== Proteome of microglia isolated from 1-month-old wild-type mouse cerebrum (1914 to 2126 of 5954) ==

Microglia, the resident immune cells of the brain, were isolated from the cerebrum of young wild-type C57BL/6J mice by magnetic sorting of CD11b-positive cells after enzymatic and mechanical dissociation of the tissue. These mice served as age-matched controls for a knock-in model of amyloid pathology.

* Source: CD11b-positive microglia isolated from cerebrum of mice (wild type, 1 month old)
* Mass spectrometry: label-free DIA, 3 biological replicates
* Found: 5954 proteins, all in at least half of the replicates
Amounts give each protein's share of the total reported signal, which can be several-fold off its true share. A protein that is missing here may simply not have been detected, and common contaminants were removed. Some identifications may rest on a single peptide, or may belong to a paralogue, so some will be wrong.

rank,gene,share (ppm)
1914,Gbp3,70
1915,Ap3b2,70
1916,Mrps17,70
1917,Cd34,70
1918,Ckap5,70
1919,Nek9,70
1920,Aldh4a1,70
1921,Ptprj,70
1922,Rbm25,70
1923,Btf3,70
1924,Raver1,69
1925,Faim,69
1926,Synj1,69
1927,Creg1,69
1928,Ngp,69
1929,Acp6,69
1930,Tgfbr1,69
1931,Lin7c,69
1932,Mms19,69
1933,Ncln,69
1934,Cdk6,69
1935,Slc25a13,68
1936,Septin8,68
1937,Csde1,68
1938,Pld1,68
1939,Lnpep,68
1940,Commd5,68
1941,Rraga,68
1942,Src,68
1943,Ndufb4,68
1944,Dnm1,68
1945,Rin3,68
1946,Hagh,68
1947,Timm44,68
1948,Ndufa5,68
1949,Hnrnpll,68
1950,Ctps1,68
1951,Mboat7,68
1952,Lactb,68
1953,Ptpra,68
1954,Commd8,67
1955,G3bp1,67
1956,Eci2,67
1957,Ppm1b,67
1958,Ppp6r1,67
1959,Ifngr1,67
1960,Cpt1a,67
1961,Irf5,67
1962,Ly6e,67
1963,Phf5a,67
1964,Copg1,67
1965,Atp6v0c,67
1966,Banf1,67
1967,Nif3l1,67
1968,Ufl1,66
1969,Eif3g,66
1970,Mettl5,66
1971,Slc25a1,66
1972,Exoc4,66
1973,Rhot1,66
1974,Dusp3,66
1975,Ier3ip1,66
1976,Lgals3bp,66
1977,Cryzl2,66
1978,Pabpn1,66
1979,Ilvbl,66
1980,Nae1,66
1981,Atg7,66
1982,Dock1,66
1983,Mtrex,66
1984,Nrbp1,66
1985,Cryba4,66
1986,Sec22b,66
1987,Gss,65
1988,Alyref,65
1989,Plekhf2,65
1990,Tubb6,65
1991,Adsl,65
1992,Ube2v2,65
1993,Eefsec,65
1994,Acsl4,65
1995,Glg1,65
1996,Xrn2,65
1997,Rmdn1,65
1998,Emc6,65
1999,Prxl2a,65
2000,Ermp1,65
2001,Lancl1,65
2002,Magt1,65
2003,Fhod1,65
2004,Ctsh,64
2005,Add1,64
2006,Septin6,64
2007,Auh,64
2008,Pnkp,64
2009,Pon2,64
2010,Snrpa,64
2011,Gpld1,64
2012,Pxn,64
2013,Aip,64
2014,Chil3,64
2015,Gna15,64
2016,Ddx3y,64
2017,Tlr7,64
2018,Nfatc2,64
2019,Tmsb10,63
2020,Cept1,63
2021,Ndrg2,63
2022,Plscr3,63
2023,Eif2b5,63
2024,Arl1,63
2025,Ggps1,63
2026,Babam2,63
2027,Slc1a3,63
2028,Chmp2a,63
2029,Stard3nl,63
2030,Osbpl10,63
2031,Gga1,63
2032,Pbdc1,63
2033,Tollip,63
2034,Rnmt,63
2035,Pfn2,63
2036,Tagln3,63
2037,Cstf2,63
2038,Jak1,62
2039,Vps36,62
2040,Ago1,62
2041,Arhgef2,62
2042,Dpm1,62
2043,Hacd3,62
2044,Smad2,62
2045,Ptpre,62
2046,Mtx2,62
2047,Arsg,62
2048,Akt1,62
2049,Prrc2c,62
2050,Srprb,62
2051,Sf3a3,62
2052,Ptk2b,62
2053,Mtmr6,61
2054,Reps1,61
2055,Me2,61
2056,Dera,61
2057,Selenof,61
2058,Bles03,61
2059,Agpat1,61
2060,Strn,61
2061,Rprd1b,61
2062,Lipe,61
2063,Tnfaip3,61
2064,Ccdc47,61
2065,Dr1,61
2066,Atad1,61
2067,Ufsp2,61
2068,Stat3,61
2069,Exoc6b,61
2070,Plcl2,60
2071,Acot9,60
2072,Scrib,60
2073,Bag6,60
2074,Smc3,60
2075,H2-K1,60
2076,Rasa4,60
2077,Rpl11,60
2078,Thumpd3,60
2079,Ina,60
2080,Selenot,60
2081,Tcerg1,60
2082,Atp13a1,60
2083,Arap3,60
2084,Ldah,59
2085,Brd4,59
2086,Dcun1d1,59
2087,Slc7a5,59
2088,Fes,59
2089,Exoc2,59
2090,Slc25a22,59
2091,Vsnl1,59
2092,Uqcr10,59
2093,Tanc2,59
2094,Lst1,59
2095,Ndufb6,59
2096,Clstn1,59
2097,Plcl1,59
2098,Trim25,59
2099,Rer1,59
2100,Mpc1,59
2101,Emc4,59
2102,Spart,59
2103,Acadsb,59
2104,Trex1,59
2105,Cops7a,58
2106,Ccdc124,58
2107,Txndc5,58
2108,Ddx42,58
2109,Gcdh,58
2110,Itpr2,58
2111,Prpf40a,58
2112,Ndufb7,58
2113,Ube2j1,58
2114,Scrn3,58
2115,Emc8,58
2116,Pctp,58
2117,Abcd3,57
2118,Pin4,57
2119,Pik3cg,57
2120,Mpeg1,57
2121,Rabep2,57
2122,Dhrs4,57
2123,Dynlt1,57
2124,Strn3,57
2125,Gphn,57
2126,Jpt2,57